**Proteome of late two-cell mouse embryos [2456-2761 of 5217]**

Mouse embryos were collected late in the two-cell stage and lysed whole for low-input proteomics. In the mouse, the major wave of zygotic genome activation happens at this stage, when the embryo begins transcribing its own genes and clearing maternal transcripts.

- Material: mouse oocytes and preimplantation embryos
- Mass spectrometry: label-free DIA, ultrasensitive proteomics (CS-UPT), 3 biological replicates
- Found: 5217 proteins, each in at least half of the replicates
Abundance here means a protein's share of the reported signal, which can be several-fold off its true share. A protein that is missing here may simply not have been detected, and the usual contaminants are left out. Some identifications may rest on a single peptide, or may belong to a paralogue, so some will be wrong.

- Ninjurin-2 (Ninj2) [Q9JL89]; 40 ppm
- Sororin (Cdca5) [Q9CPY3]; 40 ppm
- DNA replication factor Cdt1 (Cdt1) [Q8R4E9]; 40 ppm
- L-fucose kinase (Fcsk) [Q7TMC8]; 40 ppm
- D-glucuronyl C5-epimerase (Glce) [Q9EPS3]; 40 ppm
- Protein numb homolog (Numb) [Q9QZS3]; 40 ppm
- Filamin-C (Flnc) [Q8VHX6]; 40 ppm
- Ubiquitin-conjugating enzyme E2 E3 (Ube2e3/Ube2e2) [P52483]; 40 ppm
- CYFIP-related Rac1 interactor B (Cyrib) [Q921M7]; 40 ppm
- NADH dehydrogenase [ubiquinone] iron-sulfur protein 7, mitochondrial (Ndufs7) [Q9DC70]; 40 ppm
- Bone marrow stromal antigen 2 (Bst2) [Q8R2Q8]; 40 ppm
- Disks large homolog 1 (Dlg1) [Q811D0]; 40 ppm
- Aldehyde dehydrogenase family 3 member A2 (Aldh3a2) [P47740]; 40 ppm
- DNA-directed RNA polymerases I, II, and III subunit RPABC2 (Polr2f) [P61219]; 40 ppm
- Ectopic P granules protein 5 homolog (Epg5) [Q80TA9]; 40 ppm
- Transmembrane epididymal protein 1A (Teddm1a) [Q810U2]; 40 ppm
- RNA-binding protein 25 (Rbm25) [B2RY56]; 40 ppm
- Zygote arrest protein 1 (Zar1) [Q80SU3]; 40 ppm
- Glypican-4 (Gpc4) [P51655]; 40 ppm
- Cystine/glutamate transporter (Slc7a11) [Q9WTR6]; 40 ppm
- Choline/ethanolamine kinase (Chkb) [O55229]; 40 ppm
- KH homology domain-containing protein 4 (Khdc4) [Q3TCX3]; 40 ppm
- Inositol monophosphatase 1 (Impa1) [O55023]; 40 ppm
- Pyridoxal phosphate phosphatase PHOSPHO2 (Phospho2) [Q9D9M5]; 40 ppm
- UDP-glucose:glycoprotein glucosyltransferase 1 (Uggt1) [Q6P5E4]; 40 ppm
- Bcl-2-like protein 13 (Bcl2l13) [P59017]; 40 ppm
- Reticulophagy regulator 2 (Retreg2) [Q6NS82]; 40 ppm
- 1-acyl-sn-glycerol-3-phosphate acyltransferase alpha (Agpat1) [O35083]; 40 ppm
- Pyruvate dehydrogenase E1 component subunit alpha, testis-specific form, mitochondrial (Pdha2) [P35487]; 40 ppm
- Carbonic anhydrase 14 (Ca14) [Q9WVT6]; 39 ppm
- Ribonuclease inhibitor (Rnh1) [Q91VI7]; 39 ppm
- Proline-rich protein 5-like (Prr5l) [A2AVJ5]; 39 ppm
- Taperin (Tprn) [A2AI08]; 39 ppm
- F-box only protein 15 (Fbxo15) [Q9QZN0]; 39 ppm
- B-cell receptor-associated protein 29 (Bcap29) [Q61334]; 39 ppm
- Transcription elongation regulator 1 (Tcerg1) [Q8CGF7]; 39 ppm
- Translation initiation factor eIF2B subunit beta (Eif2b2) [Q99LD9]; 39 ppm
- Vacuolar protein sorting-associated protein 52 homolog (Vps52) [Q8C754]; 39 ppm
- Aspartyl/asparaginyl beta-hydroxylase (Asph) [Q8BSY0]; 39 ppm
- Small ribosomal subunit protein eS21 (Rps21) [Q9CQR2]; 39 ppm
- Kinetochore protein NDC80 homolog (Ndc80) [Q9D0F1]; 39 ppm
- DNA (cytosine-5)-methyltransferase 3A (Dnmt3a) [O88508]; 39 ppm
- DENN domain-containing protein 11 (Dennd11) [Q3UHG7]; 39 ppm
- Octanoyl-[acyl-carrier-protein]:protein N-octanoyltransferase LIPT2, mitochondrial (Lipt2) [Q9D009]; 39 ppm
- U2 snRNP-associated SURP motif-containing protein (U2surp) [Q6NV83]; 39 ppm
- Oxysterol-binding protein-related protein 8 (Osbpl8) [B9EJ86]; 39 ppm
- Ran-binding protein 3 (Ranbp3) [Q9CT10]; 39 ppm
- Probable D-lactate dehydrogenase, mitochondrial (Ldhd) [Q7TNG8]; 39 ppm
- U3 small nucleolar RNA-interacting protein 2 (Rrp9) [Q91WM3]; 39 ppm
- Hepatoma-derived growth factor-related protein 2 (Hdgfl2) [Q3UMU9]; 39 ppm
- Replication factor C subunit 3 (Rfc3) [Q8R323]; 39 ppm
- Optic atrophy 3 protein homolog (Opa3) [Q505D7]; 39 ppm
- STE20-like serine/threonine-protein kinase (Slk) [O54988]; 39 ppm
- Liprin-alpha-2 (Ppfia2) [Q8BSS9]; 39 ppm
- Malonyl-CoA-acyl carrier protein transacylase, mitochondrial (Mcat) [Q8R3F5]; 39 ppm
- Quinone oxidoreductase (Cryz) [P47199]; 39 ppm
- Stromal cell-derived factor 2-like protein 1 (Sdf2l1) [Q9ESP1]; 39 ppm
- Cationic amino acid transporter 2 (Slc7a2) [P18581]; 39 ppm
- Cell death-inducing p53-target protein 1 (Cdip1) [Q9DB75]; 39 ppm
- ATP synthase F(0) complex subunit j, mitochondrial (Atp5mj) [P56379]; 39 ppm
- Oxygen-dependent coproporphyrinogen-III oxidase, mitochondrial (Cpox) [P36552]; 39 ppm
- Mitochondrial pyruvate carrier 2 (Mpc2) [Q9D023]; 38 ppm
- Multiple PDZ domain protein (Mpdz) [Q8VBX6]; 38 ppm
- Thioredoxin, mitochondrial (Txn2) [P97493]; 38 ppm
- M-phase phosphoprotein 8 (Mphosph8) [Q3TYA6]; 38 ppm
- E3 ubiquitin-protein ligase synoviolin (Syvn1) [Q9DBY1]; 38 ppm
- SLIT-ROBO Rho GTPase-activating protein 2 (Srgap2) [Q91Z67]; 38 ppm
- Transport and Golgi organization 2 homolog (Tango2) [P54797]; 38 ppm
- Choline kinase alpha (Chka) [O54804]; 38 ppm
- Ras-related protein Rab-17 (Rab17) [P35292]; 38 ppm
- Kinesin-like protein KIFC1 (Kifc1) [Q9QWT9]; 38 ppm
- WD repeat and HMG-box DNA-binding protein 1 (Wdhd1) [P59328]; 38 ppm
- Acyl-coenzyme A thioesterase 13 (Acot13) [Q9CQR4]; 38 ppm
- Proteasome subunit beta type-7 (Psmb7) [P70195]; 38 ppm
- Kinase suppressor of Ras 1 (Ksr1) [Q61097]; 38 ppm
- Structural maintenance of chromosomes flexible hinge domain-containing protein 1 (Smchd1) [Q6P5D8]; 38 ppm
- Dynein light chain roadblock-type 1 (Dynlrb1) [P62627]; 38 ppm
- Protein canopy homolog 4 (Cnpy4) [Q8BQ47]; 38 ppm
- Armadillo repeat-containing protein 8 (Armc8) [Q9DBR3]; 38 ppm
- UBX domain-containing protein 6 (Ubxn6) [Q99PL6]; 38 ppm
- Adenylosuccinate synthetase isozyme 1 (Adss1) [P28650]; 38 ppm
- RING finger protein 141 (Rnf141) [Q99MB7]; 38 ppm
- BTB/POZ domain-containing protein KCTD5 (Kctd5) [Q8VC57]; 38 ppm
- Transformer-2 protein homolog beta (Tra2b) [P62996]; 38 ppm
- Unconventional myosin-Va (Myo5a) [Q99104]; 38 ppm
- S-acyl fatty acid synthase thioesterase, medium chain (Olah) [Q8R197]; 38 ppm
- cAMP-dependent protein kinase type I-beta regulatory subunit (Prkar1b) [P12849]; 38 ppm
- Gamma-taxilin (Txlng) [Q8BHN1]; 38 ppm
- SNW domain-containing protein 1 (Snw1) [Q9CSN1]; 38 ppm
- tRNA (guanine(26)-N(2))-dimethyltransferase (Trmt1) [Q3TX08]; 38 ppm
- Peptidyl-prolyl cis-trans isomerase NIMA-interacting 1 (Pin1) [Q9QUR7]; 38 ppm
- Dr1-associated corepressor (Drap1) [Q9D6N5]; 38 ppm
- Polyadenylate-binding protein 2 (Pabpn1) [Q8CCS6]; 38 ppm
- HAUS augmin-like complex subunit 5 (Haus5) [Q9D786]; 38 ppm
- PH domain leucine-rich repeat-containing protein phosphatase 2 (Phlpp2) [Q8BXA7]; 37 ppm
- Lysosomal-associated transmembrane protein 4B (Laptm4b) [Q91XQ6]; 37 ppm
- Protein adenylyltransferase SelO, mitochondrial (Selenoo) [Q9DBC0]; 37 ppm
- ATPase PAAT (Paat) [Q9D2Q3]; 37 ppm
- CUGBP Elav-like family member 1 (Celf1) [P28659]; 37 ppm
- Adenine phosphoribosyltransferase (Aprt) [P08030]; 37 ppm
- Cell division cycle and apoptosis regulator protein 1 (Ccar1) [Q8CH18]; 37 ppm
- V-type proton ATPase 116 kDa subunit a 2 (Atp6v0a2) [P15920]; 37 ppm
- Targeting protein for Xklp2 (Tpx2) [A2APB8]; 37 ppm
- Histone-lysine N-methyltransferase PRDM16 (Prdm16) [A2A935]; 37 ppm
- Macoilin (Maco1) [Q7TQE6]; 37 ppm
- Zinc finger and BTB domain-containing protein 11 (Zbtb11) [G5E8B9]; 37 ppm
- Biogenesis of lysosome-related organelles complex 1 subunit 3 (Bloc1s3) [Q5U5M8]; 37 ppm
- E3 SUMO-protein ligase RanBP2 (Ranbp2) [Q9ERU9]; 37 ppm
- Tropomyosin beta chain (Tpm2) [P58774]; 37 ppm
- Protein MTSS 1 (Mtss1) [Q8R1S4]; 37 ppm
- Mitochondrial glutamate carrier 1 (Slc25a22) [Q9D6M3]; 37 ppm
- Cadherin-1 (Cdh1) [P09803]; 37 ppm
- Synaptojanin-2-binding protein (Synj2bp) [Q9D6K5]; 37 ppm
- RNA-binding protein 38 (Rbm38) [Q62176]; 37 ppm
- Type 1 phosphatidylinositol 4,5-bisphosphate 4-phosphatase (Pip4p1) [Q3TWL2]; 37 ppm
- HEAT repeat-containing protein 5A (Heatr5a) [Q5PRF0]; 37 ppm, found in 2 of 3
- Nuclear receptor coactivator 5 (Ncoa5) [Q91W39]; 37 ppm
- Condensin complex subunit 2 (Ncaph) [Q8C156]; 37 ppm
- Dolichyl-diphosphooligosaccharide--protein glycosyltransferase subunit MAGT1 (Magt1) [Q9CQY5]; 37 ppm
- Stromal membrane-associated protein 2 (Smap2) [Q7TN29]; 37 ppm
- ATP-binding cassette sub-family D member 3 (Abcd3) [P55096]; 37 ppm
- A-kinase anchor protein 8 (Akap8) [Q9DBR0]; 37 ppm
- Alpha-1,3-mannosyl-glycoprotein 4-beta-N-acetylglucosaminyltransferase B (Mgat4b) [Q812F8]; 37 ppm
- Sorting nexin-27 (Snx27) [Q3UHD6]; 37 ppm
- DNA-directed RNA polymerase II subunit RPB1 (Polr2a) [P08775]; 37 ppm
- Phosphatidylinositol-binding clathrin assembly protein (Picalm) [Q7M6Y3]; 37 ppm
- BCL2/adenovirus E1B 19 kDa protein-interacting protein 3-like (Bnip3l) [Q9Z2F7]; 37 ppm
- Exocyst complex component 6B (Exoc6b) [A6H5Z3]; 37 ppm
- ATP-dependent RNA helicase DDX4 (Ddx4) [Q61496]; 37 ppm
- Methylosome protein WDR77 (Wdr77) [Q99J09]; 37 ppm
- Triokinase/FMN cyclase (Tkfc) [Q8VC30]; 37 ppm
- (E2-independent) E3 ubiquitin-conjugating enzyme FATS (D7Ertd443e) [D2J0Y4]; 37 ppm
- Glycogen phosphorylase, liver form (Pygl) [Q9ET01]; 37 ppm
- Protein NipSnap homolog 3B (Nipsnap3b) [Q9CQE1]; 37 ppm
- ATP-dependent translocase ABCB1 (Abcb1b) [P06795]; 37 ppm
- Ectonucleoside triphosphate diphosphohydrolase 6 (Entpd6) [Q3U0P5]; 37 ppm
- Hydroxymethylglutaryl-CoA lyase, mitochondrial (Hmgcl) [P38060]; 37 ppm
- Tetratricopeptide repeat protein 27 (Ttc27) [Q8CD92]; 37 ppm
- RISC-loading complex subunit TARBP2 (Tarbp2) [P97473]; 37 ppm
- S-adenosylhomocysteine hydrolase-like protein 1 (Ahcyl1) [Q80SW1]; 37 ppm
- Ferritin light chain 1 (Ftl1) [P29391]; 37 ppm
- Endoplasmic reticulum-Golgi intermediate compartment protein 2 (Ergic2) [Q9CR89]; 37 ppm
- DNA topoisomerase 3-beta-1 (Top3b) [Q9Z321]; 37 ppm
- RNA-binding protein 42 (Rbm42) [Q91V81]; 37 ppm
- PAT complex subunit CCDC47 (Ccdc47) [Q9D024]; 37 ppm
- A-kinase anchor protein 4 (Akap4) [Q60662]; 37 ppm
- Spermatogenesis-defective protein 39 homolog (Vipas39) [Q8BGQ1]; 37 ppm
- Ubiquitin-conjugating enzyme E2 J1 (Ube2j1) [Q9JJZ4]; 36 ppm
- Cysteine and glycine-rich protein 2 (Csrp2) [P97314]; 36 ppm
- Protein SCO2 homolog, mitochondrial (Sco2) [Q8VCL2]; 36 ppm
- Tubulin-folding cofactor B (Tbcb) [Q9D1E6]; 36 ppm
- UDP-galactose translocator (Slc35a2) [Q9R0M8]; 36 ppm
- CDK5 regulatory subunit-associated protein 3 (Cdk5rap3) [Q99LM2]; 36 ppm
- Calcyclin-binding protein (Cacybp) [Q9CXW3]; 36 ppm
- ATP-dependent RNA helicase DHX15 (Dhx15) [O35286]; 36 ppm
- High mobility group nucleosome-binding domain-containing protein 5 (Hmgn5) [Q9JL35]; 36 ppm
- Flap endonuclease 1 (Fen1) [P39749]; 36 ppm
- SR-related and CTD-associated factor 4 (Scaf4) [Q7TSH6]; 36 ppm
- Protein PALS2 (Pals2) [Q9JLB0]; 36 ppm
- VIP36-like protein (Lman2l) [P59481]; 36 ppm
- Large ribosomal subunit protein mL37 (Mrpl37) [Q921S7]; 36 ppm
- 1-phosphatidylinositol 4,5-bisphosphate phosphodiesterase beta-3 (Plcb3) [P51432]; 36 ppm
- Mitochondrial fission regulator 1-like (Mtfr1l) [Q9CWE0]; 36 ppm
- Protein HGH1 homolog (Hgh1) [Q8C3I8]; 36 ppm
- Ferritin heavy chain (Fth1) [P09528]; 36 ppm
- Metaxin-2 (Mtx2) [O88441]; 36 ppm
- SAP30-binding protein (Sap30bp) [Q02614]; 36 ppm
- Sodium-dependent phosphate transport protein 2B (Slc34a2) [Q9DBP0]; 36 ppm
- Interleukin-17 receptor A (Il17ra) [Q60943]; 36 ppm
- RNA-binding protein with serine-rich domain 1 (Rnps1) [Q99M28]; 36 ppm
- Endoplasmic reticulum resident protein 44 (Erp44) [Q9D1Q6]; 36 ppm
- TBC1 domain family member 10A (Tbc1d10a) [P58802]; 36 ppm
- Translation machinery-associated protein 7 (Tma7) [Q8K003]; 36 ppm
- Synaptonemal complex protein 2-like (Sycp2l) [A0A0M3U1B0]; 36 ppm
- Core histone macro-H2A.1 (Macroh2a1) [Q9QZQ8]; 36 ppm
- Lysocardiolipin acyltransferase 1 (Lclat1) [Q3UN02]; 36 ppm
- Splicing factor 3B subunit 1 (Sf3b1) [Q99NB9]; 36 ppm
- BET1 homolog (Bet1) [O35623]; 36 ppm
- Mothers against decapentaplegic homolog 2 (Smad2) [Q62432]; 36 ppm
- Carnosine N-methyltransferase (Carnmt1) [Q80UY1]; 36 ppm
- Ribosomal RNA processing protein 1 homolog A (Rrp1) [P56183]; 36 ppm
- Signal recognition particle subunit SRP54 (Srp54) [P14576]; 36 ppm
- Plectin (Plec) [Q9QXS1]; 36 ppm
- Caspase-3 (Casp3) [P70677]; 36 ppm
- Ankyrin repeat domain-containing protein 17 (Ankrd17) [Q99NH0]; 36 ppm
- EH domain-containing protein 1 (Ehd1) [Q9WVK4]; 36 ppm
- Inositol monophosphatase 2 (Impa2) [Q91UZ5]; 36 ppm
- WASH complex subunit 2 (Washc2) [Q6PGL7]; 36 ppm
- Pseudouridylate synthase RPUSD4, mitochondrial (Rpusd4) [Q9CWX4]; 36 ppm
- A-kinase anchor protein 17B (Akap17b) [A2A3V1]; 36 ppm
- Signal peptidase complex subunit 1 (Spcs1) [Q9D958]; 35 ppm
- Dedicator of cytokinesis protein 9 (Dock9) [Q8BIK4]; 35 ppm
- Riboflavin kinase (Rfk) [Q8CFV9]; 35 ppm
- IQ motif and SEC7 domain-containing protein 1 (Iqsec1) [Q8R0S2]; 35 ppm
- Rab effector MyRIP (Myrip) [Q8K3I4]; 35 ppm
- NF-kappa-B inhibitor beta (Nfkbib) [Q60778]; 35 ppm
- Ribosome-releasing factor 2, mitochondrial (Gfm2) [Q8R2Q4]; 35 ppm
- Murinoglobulin-1 (Mug1) [P28665]; 35 ppm
- Calcineurin B homologous protein 1 (Chp1) [P61022]; 35 ppm
- Oxidation resistance protein 1 (Oxr1) [Q4KMM3]; 35 ppm
- Breast cancer type 2 susceptibility protein homolog (Brca2) [P97929]; 35 ppm
- RNA-binding protein FUS (Fus) [P56959]; 35 ppm
- Calcium uniporter regulatory subunit MCUb, mitochondrial (Mcub) [Q810S1]; 35 ppm
- Thioredoxin domain-containing protein 2 (Txndc2) [Q6P902]; 35 ppm
- Serine/threonine-protein kinase PAK 4 (Pak4) [Q8BTW9]; 35 ppm
- Nucleolar MIF4G domain-containing protein 1 (Nom1) [Q3UFM5]; 35 ppm
- ATP-dependent RNA helicase DDX39A (Ddx39a) [Q8VDW0]; 35 ppm
- Torsin-1A-interacting protein 1 (Tor1aip1) [Q921T2]; 35 ppm
- RNA polymerase II subunit A C-terminal domain phosphatase SSU72 (Ssu72) [Q9CY97]; 35 ppm
- Threonine--tRNA ligase, mitochondrial (Tars2) [Q3UQ84]; 35 ppm
- Ribosome quality control complex subunit NEMF (Nemf) [Q8CCP0]; 35 ppm
- Biorientation of chromosomes in cell division protein 1-like 1 (Bod1l) [E9Q6J5]; 35 ppm
- Multiple C2 and transmembrane domain-containing protein 2 (Mctp2) [Q5RJH2]; 35 ppm
- Zinc finger Ran-binding domain-containing protein 2 (Zranb2) [Q9R020]; 35 ppm
- Elongation factor Ts, mitochondrial (Tsfm) [Q9CZR8]; 35 ppm
- Xylulose kinase (Xylb) [Q3TNA1]; 35 ppm
- Opioid growth factor receptor (Ogfr) [Q99PG2]; 35 ppm
- Solute carrier family 12 member 2 (Slc12a2) [P55012]; 35 ppm
- Protein FAM91A1 (Fam91a1) [Q3UVG3]; 35 ppm
- Arf-GAP with SH3 domain, ANK repeat and PH domain-containing protein 1 (Asap1) [Q9QWY8]; 35 ppm
- Protein PALS1 (Pals1) [Q9JLB2]; 35 ppm
- Guanine nucleotide-binding protein G(i) subunit alpha-2 (Gnai2) [P08752]; 35 ppm
- Intersectin-1 (Itsn1) [Q9Z0R4]; 35 ppm
- Intermembrane lipid transfer protein VPS13A (Vps13a) [Q5H8C4]; 35 ppm
- Inhibin alpha chain (Inha) [Q04997]; 35 ppm
- Phenylalanine--tRNA ligase, mitochondrial (Fars2) [Q99M01]; 35 ppm
- Long-chain specific acyl-CoA dehydrogenase, mitochondrial (Acadl) [P51174]; 35 ppm
- Mitochondrial potassium channel ATP-binding subunit (Abcb8) [Q9CXJ4]; 35 ppm
- HAUS augmin-like complex subunit 8 (Haus8) [Q99L00]; 35 ppm
- Transportin-2 (Tnpo2) [Q99LG2]; 35 ppm
- Hydroxyacylglutathione hydrolase, mitochondrial (Hagh) [Q99KB8]; 34 ppm
- Reticulon-3 (Rtn3) [Q9ES97]; 34 ppm
- Sorting nexin-16 (Snx16) [Q8C080]; 34 ppm
- 3-ketodihydrosphingosine reductase (Kdsr) [Q6GV12]; 34 ppm
- Histone-arginine methyltransferase CARM1 (Carm1) [Q9WVG6]; 34 ppm
- Protein SON (Son) [Q9QX47]; 34 ppm
- Oxysterol-binding protein-related protein 11 (Osbpl11) [Q8CI95]; 34 ppm
- NADH dehydrogenase [ubiquinone] 1 alpha subcomplex assembly factor 2 (Ndufaf2) [Q59J78]; 34 ppm
- GRIP1-associated protein 1 (Gripap1) [Q8VD04]; 34 ppm
- Signal recognition particle 9 kDa protein (Srp9) [P49962]; 34 ppm
- ARF GTPase-activating protein GIT1 (Git1) [Q68FF6]; 34 ppm
- Mitochondrial outer membrane protein SLC25A46 (Slc25a46) [Q9CQS4]; 34 ppm
- RNA polymerase II-associated protein 3 (Rpap3) [Q9D706]; 34 ppm
- Zinc finger protein 296 (Znf296) [E9Q6W4]; 34 ppm
- Secretion-regulating guanine nucleotide exchange factor (Sergef) [Q80YD6]; 34 ppm
- DNA ligase 1 (Lig1) [P37913]; 34 ppm
- Lamin-B2 (Lmnb2) [P21619]; 34 ppm
- Transmembrane emp24 domain-containing protein 3 (Tmed3) [Q78IS1]; 34 ppm
- Protein LSM12 (Lsm12) [Q9D0R8]; 34 ppm
- Activating signal cointegrator 1 (Trip4) [Q9QXN3]; 34 ppm
- ERO1-like protein alpha (Ero1a) [Q8R180]; 34 ppm
- A-kinase anchor protein 10, mitochondrial (Akap10) [O88845]; 34 ppm
- Denticleless protein homolog (Dtl) [Q3TLR7]; 34 ppm
- Polyphosphoinositide phosphatase (Fig4) [Q91WF7]; 34 ppm
- Trafficking protein particle complex subunit 6B (Trappc6b) [Q9D289]; 34 ppm
- Histone H1.5 (H1-5) [P43276]; 34 ppm
- Transport and Golgi organization protein 1 homolog (Mia3) [Q8BI84]; 34 ppm
- Protein-associating with the carboxyl-terminal domain of ezrin (Scyl3) [Q9DBQ7]; 34 ppm, found in 2 of 3
- TRIO and F-actin-binding protein (Triobp) [Q99KW3]; 34 ppm
- RNA demethylase ALKBH5 (Alkbh5) [Q3TSG4]; 34 ppm
- Tubulin--tyrosine ligase (Ttl) [P38585]; 34 ppm
- Tetratricopeptide repeat protein 17 (Ttc17) [E9PVB5]; 34 ppm
- Fatty acyl-CoA reductase 1 (Far1) [Q922J9]; 34 ppm
- Protein YIPF1 (Yipf1) [Q91VU1]; 34 ppm, found in 2 of 3
- DDRGK domain-containing protein 1 (Ddrgk1) [Q80WW9]; 34 ppm
- RAF proto-oncogene serine/threonine-protein kinase (Raf1) [Q99N57]; 34 ppm
- WD repeat-containing protein 47 (Wdr47) [Q8CGF6]; 34 ppm
- Spliceosome-associated protein CWC27 homolog (Cwc27) [Q3TKY6]; 34 ppm
- U2 small nuclear ribonucleoprotein B'' (Snrpb2) [Q9CQI7]; 34 ppm
- Myeloid-derived growth factor (Mydgf) [Q9CPT4]; 33 ppm
- Golgi SNAP receptor complex member 1 (Gosr1) [O88630]; 33 ppm
- Glutathione peroxidase 3 (Gpx3) [P46412]; 33 ppm
- Ribosomal protein S6 kinase beta-2 (Rps6kb2) [Q9Z1M4]; 33 ppm
- Exosome complex component RRP41 (Exosc4) [Q921I9]; 33 ppm
- H(+)/Cl(-) exchange transporter 5 (Clcn5) [Q9WVD4]; 33 ppm
- Serine/threonine-protein kinase 24 (Stk24) [Q99KH8]; 33 ppm
- Striatin-4 (Strn4) [P58404]; 33 ppm
- Anaphase-promoting complex subunit 7 (Anapc7) [Q9WVM3]; 33 ppm
- Ceramide synthase 5 (Cers5) [Q9D6K9]; 33 ppm
- Symplekin (Sympk) [Q80X82]; 33 ppm
- Tetraspanin-6 (Tspan6) [O70401]; 33 ppm
- Nucleoredoxin (Nxn) [P97346]; 33 ppm
- GTP-binding protein 4 (Gtpbp4) [Q99ME9]; 33 ppm
- Peptidyl-prolyl cis-trans isomerase E (Ppie) [Q9QZH3]; 33 ppm
- Pericentriolar material 1 protein (Pcm1) [Q9R0L6]; 33 ppm
- Heterogeneous nuclear ribonucleoprotein A0 (Hnrnpa0) [Q9CX86]; 33 ppm
- Protein PRRC2B (Prrc2b) [Q7TPM1]; 33 ppm
- Presenilin-1 (Psen1) [P49769]; 33 ppm
- BMP-2-inducible protein kinase (Bmp2k) [Q91Z96]; 33 ppm
- TOM1-like protein 2 (Tom1l2) [Q5SRX1]; 33 ppm
- Inactive rhomboid protein 2 (Rhbdf2) [Q80WQ6]; 33 ppm
- Rab GTPase-activating protein 1 (Rabgap1) [A2AWA9]; 33 ppm
- Protein arginine N-methyltransferase 9 (Prmt9) [Q3U3W5]; 33 ppm
- Phosphoserine phosphatase (Psph) [Q99LS3]; 33 ppm
- Transmembrane protein 209 (Tmem209) [Q8BRG8]; 33 ppm
- Katanin p60 ATPase-containing subunit A1 (Katna1) [Q9WV86]; 33 ppm
- CGG triplet repeat-binding protein 1 (Cggbp1) [Q8BHG9]; 33 ppm
- Zinc transporter ZIP10 (Slc39a10) [Q6P5F6]; 33 ppm
- Endoplasmic reticulum transmembrane helix translocase (Atp13a1) [Q9EPE9]; 33 ppm
- Glutamate--cysteine ligase catalytic subunit (Gclc) [P97494]; 33 ppm
- Iron-sulfur cluster assembly enzyme ISCU (Iscu) [Q9D7P6]; 33 ppm
- Anamorsin (Ciapin1) [Q8WTY4]; 33 ppm
- Translocon-associated protein subunit delta (Ssr4) [Q62186]; 33 ppm
- MAD2L1-binding protein (Mad2l1bp) [Q9DCX1]; 33 ppm
- COMM domain-containing protein 2 (Commd2) [Q8BXC6]; 33 ppm
- Syntaxin-6 (Stx6) [Q9JKK1]; 33 ppm